# Sus scrofa XP_001928111.1 – 14-3-3 protein eta

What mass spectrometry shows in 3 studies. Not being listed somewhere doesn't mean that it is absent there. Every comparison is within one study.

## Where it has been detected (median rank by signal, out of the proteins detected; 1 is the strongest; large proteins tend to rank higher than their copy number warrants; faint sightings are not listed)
heart	#320 of 1300 (2 studies, 210 to 440)
muscle satellite cells	#600 of 2700 (1 study)
skeletal muscle	#550 of 1800 (2 studies, 430 to 670)
skeletal muscle (thigh)	#590 of 1700 (1 study)
skeletal muscle (upper arm)	#620 of 1600 (1 study)